# Arabidopsis thaliana DYRKP-2B plant-specific dual-specificity tyrosine phosphorylation-regulated kinase 2B [AT1G73450.1]

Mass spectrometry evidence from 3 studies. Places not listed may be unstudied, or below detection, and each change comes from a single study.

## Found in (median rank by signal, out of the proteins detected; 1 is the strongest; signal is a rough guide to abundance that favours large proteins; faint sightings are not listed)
root: rank 2900 of 4800 (1 study)
seedling: rank 3800 of 5800 (1 study)

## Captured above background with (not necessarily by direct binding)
anti-GFP pull-downs from nuclear extracts of induced inflorescences of Arabidopsis thaliana pSPL:SPL-GFP pAP1:AP1-GR ap1 cal plants at 9 days after induction vs nuclear extracts of induced inflorescences of Arabidopsis thaliana pSPL:SPL-GFP pAP1:AP1-GR ap1 cal plants at 9 days after induction | SPL-GFP anti-GFP pull-down vs input | 3.7× (n=4)